== Sus scrofa NP_001034835.1, fatty acid-binding protein, epidermal ==

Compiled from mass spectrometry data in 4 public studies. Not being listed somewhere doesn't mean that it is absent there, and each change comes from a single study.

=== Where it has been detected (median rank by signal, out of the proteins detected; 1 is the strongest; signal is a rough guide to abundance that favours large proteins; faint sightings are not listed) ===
  skeletal muscle (thigh); rank 180 of 1700 (1 study)
  skeletal muscle (upper arm); rank 180 of 1600 (1 study)
  skeletal muscle; rank 220 of 1800 (2 studies, 190 to 250)
  heart; rank 230 of 1300 (2 studies, 180 to 280)
  biceps femoris muscle; rank 310 of 910 (1 study)
  triceps brachii muscle; rank 330 of 950 (1 study)
  maxillary alveolar bone; rank 240 of 430 (1 study)
  muscle satellite cells; rank 930 of 2700 (1 study)

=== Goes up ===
  satellite cells isolated from skeletal muscle of 3-day-old pigs and expanded in culture | differentiated vs proliferating, DMD | 2.5× (n=4)